FRRS1 (Ferric-chelate reductase 1), Homo sapiens

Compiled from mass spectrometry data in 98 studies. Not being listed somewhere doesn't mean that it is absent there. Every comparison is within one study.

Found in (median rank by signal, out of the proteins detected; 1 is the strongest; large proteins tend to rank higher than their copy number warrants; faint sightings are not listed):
HEL cells — #780 of 5500 (1 study)
stratum corneum — #740 of 3500 (1 study)
urine — #690 of 2100 (2 studies, 660 to 710)
cultured adipocytes — #2300 of 6000 (1 study)
22Rv1 cells — #2000 of 3900 (2 studies, 1700 to 2400)
Calu-3 cells — #2800 of 7400 (2 studies, 2500 to 3200)
A431 cells — #2900 of 7900 (1 study)
Huh7 cells (Homo sapiens with SARS coronavirus) — #2700 of 6500 (1 study)
Huh7 cells (Homo sapiens with Severe acute respiratory syndrome coronavirus 2) — #3000 of 7600 (1 study)
primary hepatocytes — #2600 of 5400 (2 studies, 2100 to 3200)
valve interstitial cells — #3200 of 7600 (1 study)
Calu-3 cells (Homo sapiens with Severe acute respiratory syndrome coronavirus 2) — #3200 of 7400 (3 studies, 3100 to 5100)
skin tumor — #3000 of 6500 (1 study)
prostate cancer cells — #3700 of 9600 (1 study)
Huh7 cells — #3300 of 7600 (7 studies, 2200 to 4000)
OE33 cells — #2900 of 5500 (1 study)
Huh7 cells (Homo sapiens with MERS coronavirus) — #3200 of 6900 (1 study)
HaCaT cells (Homo sapiens with Human alphaherpesvirus 1) — #3300 of 6600 (1 study)
PEO1 cells — #3300 of 6300 (1 study)
iPSC-derived macrophages — #4100 of 9100 (1 study)
fibroblasts — #3800 of 7600 (1 study)
EBC-1 cells — #4000 of 7100 (1 study)
K562 cells — #4000 of 7100 (10 studies, middle half 2700 to 5100)
hESC-derived organoids — #4000 of 7200 (1 study)
liver spheroids — #3700 of 5900 (1 study)
N/TERT-1 keratinocytes — #4000 of 6900 (1 study)
LPS141 cells — #4400 of 8200 (1 study)
OV231 cells — #4100 of 7200 (1 study)
HEL92.1.7 cells — #3700 of 5800 (1 study)
HEK293 cells — #4500 of 8500 (4 studies, 4400 to 7500)
293T cells (Homo sapiens with Severe acute respiratory syndrome coronavirus 2) — #4300 of 7600 (1 study)
Caco-2 cells — #4200 of 7400 (1 study)
Caco-2 cells (Homo sapiens with Severe acute respiratory syndrome coronavirus 2) — #4300 of 7400 (1 study)
293T cells — #4400 of 7600 (1 study)
microglia — #4400 of 7200 (1 study)
MCF7 cells — #4900 of 8900 (1 study)
1BR3-hTERT cells — #4500 of 7400 (1 study)
HaCaT cells — #4700 of 8100 (2 studies, 3200 to 6200)
HAP1 cells — #4500 of 7100 (1 study)
melanoma cells — #4600 of 7400 (1 study)
OECM-1 cells — #4400 of 6700 (1 study)
HCT116 cells — #4800 of 7400 (3 studies, 4600 to 6100)
iPSC-derived cardiomyocytes — #5900 of 11000 (1 study)
skin organoid epidermis — #4700 of 7100 (1 study)
HepG2 cells — #5000 of 7800 (4 studies, 2400 to 5200)
MDA-MB-468 cells — #5900 of 11000 (1 study)
HEK293T cells — #4900 of 7500 (4 studies, 3900 to 6700)
U2OS cells — #5300 of 8700 (1 study)
OCI-Ly1 cells — #5200 of 7900 (1 study)
OVCAR-3 cells — #5100 of 7300 (1 study)
IMR-90 cells — #5600 of 8500 (1 study)
1321N1 cells — #6400 of 11000 (1 study)
A549 cells (Homo sapiens with Influenza A virus) — #6000 of 8600 (1 study)
D283 Med cells — #6500 of 9600 (1 study)
LS180 cells — #7100 of 11000 (1 study)
SK-MEL-28 cells — #7200 of 11000 (1 study)

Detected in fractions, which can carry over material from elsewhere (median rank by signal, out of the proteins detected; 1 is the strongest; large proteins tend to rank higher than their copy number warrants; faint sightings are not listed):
HEK293T cells, extracellular vesicles — #450 of 2500 (1 study)
K562 cells, lysosomes — #690 of 3700 (1 study)
HEK293T cells, lysosomes — #700 of 2700 (1 study)
A549 cells, late endosomes (Homo sapiens with Influenza A virus) — #1100 of 7200 (1 study)
A549 cells, early endosomes (Homo sapiens with Influenza A virus) — #2000 of 7400 (1 study)
engineered vascular tissue, soluble extract — #2400 of 8100 (1 study)

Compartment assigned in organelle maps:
Golgi apparatus, including endosome and lysosome — HCC827 cells, MCF7 cells, NCI-H322 cells, U251 cells

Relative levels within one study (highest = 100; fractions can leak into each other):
upper aerodigestive tract cancer cell lines 100, liver cancer cell lines 81, biliary tract cancer cell lines 76, esophagus cancer cell lines 63, down to thyroid cancer cells 14
HCC70 cells 100, SK-BR-3 cells 81, HCC1569 cells 63, HCC1954 cells 60, down to MCF7 cells 36
HCC38 cells 100, T47D cells 62, BT-20 cells 46, HCC1419 cells 43, down to MCF7 cells 32
CCRF-SB cells 100, DND-41 cells 90, PEER cells 80, COG-LL-356h cells 79, down to COG-LL-355h cells 20
CAL-33 cells 100, SK-N-AS cells 21, HEK293T cells 20, Jurkat cells 5
Huh7 cells 100, HuH-1 cells 76, Hep3B cells 54, PLC/PRF/5 cells 40, down to SNU-182 cells 1
K562 cells 100, A431 cells 91, LPS141 cells 41, BLM cells 17, down to MCF7 cells 8
Huh7 cells 100, HuH-1 cells 77, Hep3B cells 54, PLC/PRF/5 cells 40, down to SNU-182 cells 1
K562 cells 100, MOLM-16 cells 72, NOMO-1 cells 24
fractions of HEK293T cells: REEP5-positive ER membrane vesicles 100, microsomes 63, whole 16
fractions of MDA-MB-231 cells: large extracellular vesicles 100, motile vesicles 75, blebbisomes 20, small extracellular vesicles 11

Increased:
EBV infection (4 days) vs uninfected [primary B cells isolated from human peripheral blood and cultured]: 6.7-fold (n=3)
EBV infection (7 days) vs uninfected [primary B cells isolated from human peripheral blood and cultured]: 6.7-fold (n=3)
EBV infection (14 days) vs uninfected [primary B cells isolated from human peripheral blood and cultured]: 8.6-fold (n=3)
EBV infection (28 days) vs uninfected [primary B cells isolated from human peripheral blood and cultured]: 10-fold (n=3)
Torin plus ATR inhibitor vs Torin alone [cultured human cells (FamB set)]: 1.7-fold (n=4)
auxin-induced UPF1 depletion (24 h) vs DMSO [human HCT116 cells with auxin-inducible degron-tagged UPF1]: 1.6-fold (n=4)
chronic heat stress 39 °C for 1 day vs 37 °C, wild type [human HEK293T cells]: 1.8-fold (n=3)
chronic heat stress 39 °C for 4 days vs 37 °C, wild type [human HEK293T cells]: 3-fold (n=3)
chronic heat stress 39 °C for 1 day vs 37 °C, Hsp90α knockout [human HEK293T cells]: 1.7-fold (n=3)
chronic heat stress 39 °C for 4 days vs 37 °C, Hsp90α knockout [human HEK293T cells]: 2-fold (n=3)
chronic heat stress 39 °C for 4 days vs 37 °C, Hsp90β knockout [human HEK293T cells]: 1.5-fold (n=3)
14 days on 3D PDMS scaffolds vs day 0 [CD34-positive hematopoietic stem cells from mobilized peripheral blood of healthy donors, expanded in vitro]: 1.8-fold (n=4)
vaccinia virus infection (18 h) vs mock [human HFFF-TERT fibroblasts, cell-surface glycoprotein enrichment]: 2.1-fold (n=2)
replicative senescence vs proliferative cells [human IMR90 lung fibroblasts]: 1.5-fold (n=4)
day 1 vs day 0 of neuronal differentiation [H9 human embryonic stem cells differentiating into induced neurons by NGN2 induction]: 1.5-fold (n=2)
day 2 vs day 0 of neuronal differentiation [H9 human embryonic stem cells differentiating into induced neurons by NGN2 induction]: 1.7-fold (n=2)
day 4 vs day 0 of neuronal differentiation [H9 human embryonic stem cells differentiating into induced neurons by NGN2 induction]: 1.8-fold (n=2)
day 6 vs day 0 of neuronal differentiation [H9 human embryonic stem cells differentiating into induced neurons by NGN2 induction]: 1.7-fold (n=2); this study has 3 more such comparisons
PMA vs untreated, in SNORD127-inactivated cells [human K562 cells with SNORD127 gene inactivated]: 1.7-fold (n=3)
PMA vs untreated, in SNORD91A-inactivated cells [human K562 cells with SNORD91A gene inactivated]: 2.1-fold (n=4)
ATP6V1E1 knockdown vs non-targeting control [lysosomes isolated by Lyso-IP from human K562 CRISPRi cells (total lysosomal extract)]: 2.2-fold (n=3)
squamous cell carcinoma vs adenocarcinoma [early-stage non-small cell lung cancer tumours]: 1.4-fold (n=32)
10 µM TCBPS vs DMSO (8 days) [in vitro differentiated human SGBS adipocytes]: 1.6-fold (n=4)
abrocitinib 4 weeks vs before treatment, lesional skin [skin tape strips from adults with moderate-to-severe atopic dermatitis, abrocitinib arm]: 2.6-fold (n=11)
hypoxia vs normoxia, both at pH 7.4 [human SW1222 colorectal cancer cells]: 1.5-fold (n=3)
hypoxia vs normoxia, both at pH 6.4 [human SW1222 colorectal cancer cells]: 1.8-fold (n=3)
2% DMSO vs N2B27 medium without DMSO [human naive pluripotent stem cells differentiated in 2D culture toward trophectoderm]: 2.5-fold
100 mM ethanol for 48 h vs untreated [human VL-17A cells (HepG2 derivative overexpressing alcohol dehydrogenase and CYP2E1)]: 2-fold (n=5)

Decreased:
SARS-CoV-2 infection (24 h) vs mock [human Calu-3 cells]: 1.7-fold (n=3)
ancestral SARS-CoV-2 (7 days) vs UV-inactivated ancestral virus [human Calu-3 lung adenocarcinoma cells]: 1.4-fold (n=3)
colon tumour vs non-tumour mucosa [extracellular vesicles isolated from the interstitium of human colon tissue]: 2.8-fold (n=10)
MARCHF6 knockout vs non-targeting control [human HEK293T cells]: 1.4-fold (n=3)
Zika virus infection vs mock, in empty-vector control cells [human Huh7.5 hepatoma cells transduced with lentivirus]: quantified only in control mock (n=4)
dengue virus 2 infection vs mock, in empty-vector control cells [human Huh7.5 hepatoma cells transduced with lentivirus]: quantified only in control mock (n=5)
imatinib-resistant ImR vs parental K562, both drug-free [human K562 chronic myeloid leukemia cells and their imatinib-resistant derivative ImR]: 1.8-fold (n=4)
CL1-5 cell line vs CL1-0 cell line [membrane proteins from human lung adenocarcinoma cell lines]: 22-fold (n=3)
large cell neuroendocrine carcinoma vs adenocarcinoma [early-stage non-small cell lung cancer tumours]: 1.5-fold (n=10)

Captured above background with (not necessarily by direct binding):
anti-PD-L1 proximity biotinylation pull-down vs IgG1 isotype control [streptavidin pull-downs of surface proximity-biotinylated proteins from human BLM melanoma cells]: 4.4-fold (n=3)
3D spheres enriched for cancer stem cells vs adherent 2D culture [primary high-grade serous ovarian cancer cells derived from patient ascites and cultured ex vivo]: 4.6-fold (n=10)

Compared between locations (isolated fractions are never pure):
late vs early endosomes, infected without amphotericin B [Homo sapiens A549 cells]: 2.3-fold higher (n=3)
microsomes vs cell lysate [human HEK293T cells expressing cleavable epitope-tagged REEP5]: 3.5-fold higher (n=3)
liver sinusoidal endothelial cells vs hepatocytes [Homo sapiens]: quantified only in Hepatocytes (n=3)
MoVes vs small EVs [extracellular vesicles from human MDA-MB-231 breast cancer cells]: 6.7-fold higher (n=3)